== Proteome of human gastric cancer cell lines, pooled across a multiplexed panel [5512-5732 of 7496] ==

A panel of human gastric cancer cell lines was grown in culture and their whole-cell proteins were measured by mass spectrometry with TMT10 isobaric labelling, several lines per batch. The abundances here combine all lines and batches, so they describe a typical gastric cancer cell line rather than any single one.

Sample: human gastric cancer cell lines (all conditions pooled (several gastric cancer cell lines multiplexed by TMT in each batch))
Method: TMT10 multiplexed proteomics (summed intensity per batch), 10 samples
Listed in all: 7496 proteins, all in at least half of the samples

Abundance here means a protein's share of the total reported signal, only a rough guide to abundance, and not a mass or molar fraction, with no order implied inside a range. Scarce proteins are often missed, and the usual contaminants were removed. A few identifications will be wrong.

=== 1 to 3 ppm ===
ABHD15 Protein ABHD15 [Q6UXT9]
ABHD17B Alpha/beta hydrolase domain-containing protein 17B [Q5VST6]
ABHD17C Alpha/beta hydrolase domain-containing protein 17C [Q6PCB6]
ADD2 Beta-adducin [P35612]
ADGRG6 Adhesion G-protein coupled receptor G6 [Q86SQ4]
AFAP1 Actin filament-associated protein 1 [Q8N556]
AFTPH Aftiphilin [Q6ULP2]
AGFG2 Arf-GAP domain and FG repeat-containing protein 2 [O95081]
AKAP10 A-kinase anchor protein 10, mitochondrial [O43572]
ALG10B/ALG10 Dol-P-Glc:Glc(2)Man(9)GlcNAc(2)-PP-Dol alpha-1,2-glucosyltransferase [Q5I7T1]
ANAPC4 Anaphase-promoting complex subunit 4 [Q9UJX5]
ANXA9 Annexin A9 [O76027]
AP5Z1 AP-5 complex subunit zeta-1 [O43299]
ARHGAP23 Rho GTPase-activating protein 23 [Q9P227]
ARK2N Protein ARK2N [Q96B23]
ARRB2 Beta-arrestin-2 [P32121]
ASH1L Histone-lysine N-methyltransferase ASH1L [Q9NR48]
ASRGL1 Isoaspartyl peptidase/L-asparaginase [Q7L266]
ATP11B Phospholipid-transporting ATPase IF [Q9Y2G3]
ATRIP ATR-interacting protein [Q8WXE1]
ATRN Attractin [O75882]
AVEN Cell death regulator Aven [Q9NQS1]
B3GNT2 N-acetyllactosaminide beta-1,3-N-acetylglucosaminyltransferase 2 [Q9NY97]
BAP1 Ubiquitin carboxyl-terminal hydrolase BAP1 [Q92560]
BBX HMG box transcription factor BBX [Q8WY36]
BIRC5 Baculoviral IAP repeat-containing protein 5 [O15392]
BMP2K BMP-2-inducible protein kinase [Q9NSY1]
BORCS5 BLOC-1-related complex subunit 5 [Q969J3]
BRAP BRCA1-associated protein [Q7Z569]
BTN3A3/BTN3A2/BTN3A1 Butyrophilin subfamily 3 member A3 [O00478]
CACNA2D1 Voltage-dependent calcium channel subunit alpha-2/delta-1 [P54289]
CALML4 Calmodulin-like protein 4 [Q96GE6]
CAMSAP2 Calmodulin-regulated spectrin-associated protein 2 [Q08AD1]
CAV2 Caveolin-2 [P51636]
CD40 Tumor necrosis factor receptor superfamily member 5 [P25942]
CENPU Centromere protein U [Q71F23]
CLN3 Battenin [Q13286]
CMC4 Cx9C motif-containing protein 4 [P56277]
COL7A1 Collagen alpha-1(VII) chain [Q02388]
CPM Carboxypeptidase M [P14384]
CRYBG2 Beta/gamma crystallin domain-containing protein 2 [Q8N1P7]
CTDSP1 Carboxy-terminal domain RNA polymerase II polypeptide A small phosphatase 1 [Q9GZU7]
CTU2 Cytoplasmic tRNA 2-thiolation protein 2 [Q2VPK5]
CWF19L2 CWF19-like protein 2 [Q2TBE0]
CXCL5 C-X-C motif chemokine 5 [P42830]
CXXC1 CXXC-type zinc finger protein 1 [Q9P0U4]
CYBRD1 Plasma membrane ascorbate-dependent reductase CYBRD1 [Q53TN4]
DDA1 DET1- and DDB1-associated protein 1 [Q9BW61]
DEPTOR DEP domain-containing mTOR-interacting protein [Q8TB45]
DHRS9 Dehydrogenase/reductase SDR family member 9 [Q9BPW9]
DNAJC25 DnaJ homolog subfamily C member 25 [Q9H1X3]
DOCK1 Dedicator of cytokinesis protein 1 [Q14185]
DVL2 Segment polarity protein dishevelled homolog DVL-2 [O14641]
EAPP E2F-associated phosphoprotein [Q56P03]
ECHDC3 Enoyl-CoA hydratase domain-containing protein 3, mitochondrial [Q96DC8]
EEF1AKMT4-ECE2/EEF1AKMT4 EEF1AKMT4-ECE2 readthrough transcript protein [P0DPD8]
ELMO2 Engulfment and cell motility protein 2 [Q96JJ3]
ENDOG Endonuclease G, mitochondrial [Q14249]
ERN2 Serine/threonine-protein kinase/endoribonuclease IRE2 [Q76MJ5]
EXOG Nuclease EXOG, mitochondrial [Q9Y2C4]
EYA3 Protein phosphatase EYA3 [Q99504]
FAM111A Serine protease FAM111A [Q96PZ2]
FAM210B Protein FAM210B, mitochondrial [Q96KR6]
FAM8A1 Protein FAM8A1 [Q9UBU6]
FBLN1 Fibulin-1 [P23142]
FNTB Protein farnesyltransferase subunit beta [P49356]
FPGS Folylpolyglutamate synthase, mitochondrial [Q05932]
GAGE2D/GAGE2A/GAGE2B/… G antigen 2D [Q9UEU5]
GCFC2 Intron Large complex component GCFC2 [P16383]
GDE1 Glycerophosphodiester phosphodiesterase 1 [Q9NZC3]
GEMIN2 Gem-associated protein 2 [O14893]
GIPC2 PDZ domain-containing protein GIPC2 [Q8TF65]
GMNN Geminin [O75496]
GNG10 Guanine nucleotide-binding protein G(I)/G(S)/G(O) subunit gamma-10 [P50151]
GRAMD2B GRAM domain-containing protein 2B [Q96HH9]
HABP2 Factor VII-activating protease [Q14520]
HJURP Holliday junction recognition protein [Q8NCD3]
HMGXB4 HMG domain-containing protein 4 [Q9UGU5]
HSCB Iron-sulfur cluster co-chaperone protein HscB [Q8IWL3]
HSPA1L Heat shock 70 kDa protein 1-like [P34931]
HUS1 Checkpoint protein HUS1 [O60921]
IKBKB Inhibitor of nuclear factor kappa-B kinase subunit beta [O14920]
INPP4B Inositol polyphosphate 4-phosphatase type II [O15327]
IRF6 Interferon regulatory factor 6 [O14896]
ISG20 Interferon-stimulated gene 20 kDa protein [Q96AZ6]
KATNA1 Katanin p60 ATPase-containing subunit A1 [O75449]
KCNK1 Potassium channel subfamily K member 1 [O00180]
KCT2 Keratinocyte-associated transmembrane protein 2 [Q8NC54]
KCTD15 BTB/POZ domain-containing protein KCTD15 [Q96SI1]
KDF1 Keratinocyte differentiation factor 1 [Q8NAX2]
KDM6A Lysine-specific demethylase 6A [O15550]
KIF13A Kinesin-like protein KIF13A [Q9H1H9]
KLF16 Krueppel-like factor 16 [Q9BXK1]
KLHDC4 Kelch domain-containing protein 4 [Q8TBB5]
KTI12 Protein KTI12 homolog [Q96EK9]
LMBRD2 G-protein coupled receptor-associated protein LMBRD2 [Q68DH5]
LRCH3 DISP complex protein LRCH3 [Q96II8]
LRRC41 Leucine-rich repeat-containing protein 41 [Q15345]
MADD MAP kinase-activating death domain protein [Q8WXG6]
MAP3K5 Mitogen-activated protein kinase kinase kinase 5 [Q99683]
MAP7D3 MAP7 domain-containing protein 3 [Q8IWC1]
MBOAT2 Membrane-bound glycerophospholipid O-acyltransferase 2 [Q6ZWT7]
MED19 Mediator of RNA polymerase II transcription subunit 19 [A0JLT2]
MIER3 Mesoderm induction early response protein 3 [Q7Z3K6]
MIS18A Protein Mis18-alpha [Q9NYP9]
MIS18BP1 Mis18-binding protein 1 [Q6P0N0]
MKLN1 Muskelin [Q9UL63]
MON1B Vacuolar fusion protein MON1 homolog B [Q7L1V2]
MT-ND5 NADH-ubiquinone oxidoreductase chain 5 [P03915]
MTF2 Metal-response element-binding transcription factor 2 [Q9Y483]
MTG2 Mitochondrial ribosome-associated GTPase 2 [Q9H4K7]
MUL1 Mitochondrial ubiquitin ligase activator of NFKB 1 [Q969V5]
MYORG Myogenesis-regulating glycosidase [Q6NSJ0]
MZT2B Mitotic-spindle organizing protein 2B [Q6NZ67]
NAA16 N-alpha-acetyltransferase 16, NatA auxiliary subunit [Q6N069]
NAB2 NGFI-A-binding protein 2 [Q15742]
NAT14 Probable N-acetyltransferase 14 [Q8WUY8]
NCK2 Cytoplasmic protein NCK2 [O43639]
NCOA2 Nuclear receptor coactivator 2 [Q15596]
NDFIP2 NEDD4 family-interacting protein 2 [Q9NV92]
NHEJ1 Non-homologous end-joining factor 1 [Q9H9Q4]
NOL12 Nucleolar protein 12 [Q9UGY1]
NPEPL1 Probable aminopeptidase NPEPL1 [Q8NDH3]
NUDT15 Nucleotide triphosphate diphosphatase NUDT15 [Q9NV35]
ORC1 Origin recognition complex subunit 1 [Q13415]
OSGEPL1 tRNA N6-adenosine threonylcarbamoyltransferase, mitochondrial [Q9H4B0]
OVCA2 Esterase OVCA2 [Q8WZ82]
P3H3 Prolyl 3-hydroxylase 3 [Q8IVL6]
PAAF1 Proteasomal ATPase-associated factor 1 [Q9BRP4]
PDCL Phosducin-like protein [Q13371]
PDPK1/PDPK2P 3-phosphoinositide-dependent protein kinase 1 [O15530]
PEX11A Peroxisomal membrane protein 11A [O75192]
PHKG2 Phosphorylase b kinase gamma catalytic chain, liver/testis isoform [P15735]
PLEKHF1 Pleckstrin homology domain-containing family F member 1 [Q96S99]
PNPLA8 Calcium-independent phospholipase A2-gamma [Q9NP80]
POLG2 DNA polymerase subunit gamma-2 [Q9UHN1]
POLR3D DNA-directed RNA polymerase III subunit RPC4 [P05423]
POLR3F DNA-directed RNA polymerase III subunit RPC6 [Q9H1D9]
POMK Protein O-mannose kinase [Q9H5K3]
PPP2R5A Serine/threonine-protein phosphatase 2A 56 kDa regulatory subunit alpha isoform [Q15172]
PROSER2 Proline and serine-rich protein 2 [Q86WR7]
PTP4A1 Protein tyrosine phosphatase type IVA 1 [Q93096]
RAB33B Ras-related protein Rab-33B [Q9H082]
RAPGEF6 Rap guanine nucleotide exchange factor 6 [Q8TEU7]
RBIS Ribosomal biogenesis factor [Q8N0T1]
RBM15B Putative RNA-binding protein 15B [Q8NDT2]
RBX1 E3 ubiquitin-protein ligase RBX1 [P62877]
RETREG2 Reticulophagy regulator 2 [Q8NC44]
RNF128 E3 ubiquitin-protein ligase RNF128 [Q8TEB7]
RNF220 E3 ubiquitin-protein ligase RNF220 [Q5VTB9]
RNGTT mRNA-capping enzyme [O60942]
RPP14 Ribonuclease P protein subunit p14 [O95059]
RTN2 Reticulon-2 [O75298]
RWDD1 RWD domain-containing protein 1 [Q9H446]
RWDD4 RWD domain-containing protein 4 [Q6NW29]
SAMD4B Protein Smaug homolog 2 [Q5PRF9]
SAP30L Histone deacetylase complex subunit SAP30L [Q9HAJ7]
SBF1 Myotubularin-related protein 5 [O95248]
SEL1L3 Protein sel-1 homolog 3 [Q68CR1]
SERINC5 Serine incorporator 5 [Q86VE9]
SETDB1 Histone-lysine N-methyltransferase SETDB1 [Q15047]
SIK3 Serine/threonine-protein kinase SIK3 [Q9Y2K2]
SINHCAF SIN3-HDAC complex-associated factor [Q9NP50]
SLC27A1 Long-chain fatty acid transport protein 1 [Q6PCB7]
SLC38A5 Sodium-coupled neutral amino acid transporter 5 [Q8WUX1]
SLC41A3 Solute carrier family 41 member 3 [Q96GZ6]
SLC9A6 Sodium/hydrogen exchanger 6 [Q92581]
SMG8 Nonsense-mediated mRNA decay factor SMG8 [Q8ND04]
SMPDL3A Cyclic GMP-AMP phosphodiesterase SMPDL3A [Q92484]
SMTN Smoothelin [P53814]
SNX7 Sorting nexin-7 [Q9UNH6]
SOWAHC Ankyrin repeat domain-containing protein SOWAHC [Q53LP3]
SPC25 Kinetochore protein Spc25 [Q9HBM1]
STARD7 StAR-related lipid transfer protein 7, mitochondrial [Q9NQZ5]
STAT2 Signal transducer and activator of transcription 2 [P52630]
SUMF1 Formylglycine-generating enzyme [Q8NBK3]
SUPT7L STAGA complex 65 subunit gamma [O94864]
SYNPO Synaptopodin [Q8N3V7]
TAF9 Transcription initiation factor TFIID subunit 9 [Q16594]
TBC1D17 TBC1 domain family member 17 [Q9HA65]
TBP/TBPL2 TATA-box-binding protein [P20226]
TCF12 Transcription factor 12 [Q99081]
TDP2 Tyrosyl-DNA phosphodiesterase 2 [O95551]
TDRD3 Tudor domain-containing protein 3 [Q9H7E2]
TDRD7 Tudor domain-containing protein 7 [Q8NHU6]
TFF3 Trefoil factor 3 [Q07654]
TLE1/TLE4 Transducin-like enhancer protein 1 [Q04724]
TMED8 Protein TMED8 [Q6PL24]
TMEM167B Protein kish-B [Q9NRX6]
TMEM168 Transmembrane protein 168 [Q9H0V1]
TMEM41A Transmembrane protein 41A [Q96HV5]
TNIK TRAF2 and NCK-interacting protein kinase [Q9UKE5]
TNRC6B Trinucleotide repeat-containing gene 6B protein [Q9UPQ9]
TOM1L1 TOM1-like protein 1 [O75674]
TOP3B DNA topoisomerase 3-beta-1 [O95985]
TOR2A Torsin-2A [Q5JU69]
TRIM47 E3 ubiquitin-protein ligase TRIM47 [Q96LD4]
TRIT1 tRNA dimethylallyltransferase [Q9H3H1]
TRUB2 Pseudouridylate synthase TRUB2, mitochondrial [O95900]
TTC39A Tetratricopeptide repeat protein 39A [Q5SRH9]
TUT1 Speckle targeted PIP5K1A-regulated poly(A) polymerase [Q9H6E5]
TWNK Twinkle mtDNA helicase [Q96RR1]
TWSG1 Twisted gastrulation protein homolog 1 [Q9GZX9]
TXNDC15 Thioredoxin domain-containing protein 15 [Q96J42]
TXNIP Thioredoxin-interacting protein [Q9H3M7]
UBE2J1 Ubiquitin-conjugating enzyme E2 J1 [Q9Y385]
UHRF2 E3 ubiquitin-protein ligase UHRF2 [Q96PU4]
UQCC6 Ubiquinol-cytochrome c reductase complex assembly factor 6 [Q69YU5]
USP16 Ubiquitin carboxyl-terminal hydrolase 16 [Q9Y5T5]
USP20 Ubiquitin carboxyl-terminal hydrolase 20 [Q9Y2K6]
WDR4 tRNA (guanine-N(7)-)-methyltransferase non-catalytic subunit WDR4 [P57081]
XYLB Xylulose kinase [O75191]
YBEY Endoribonuclease YbeY [P58557]
ZC3H7B Zinc finger CCCH domain-containing protein 7B [Q9UGR2]
ZC3H8 Zinc finger CCCH domain-containing protein 8 [Q8N5P1]
ZFAND2B AN1-type zinc finger protein 2B [Q8WV99]
ZNF146 Zinc finger protein OZF [Q15072]
ZNF316 Zinc finger protein 316 [A6NFI3]
ZNF468 Zinc finger protein 468 [Q5VIY5]
ZNF740 Zinc finger protein 740 [Q8NDX6]
ZNHIT2 Zinc finger HIT domain-containing protein 2 [Q9UHR6]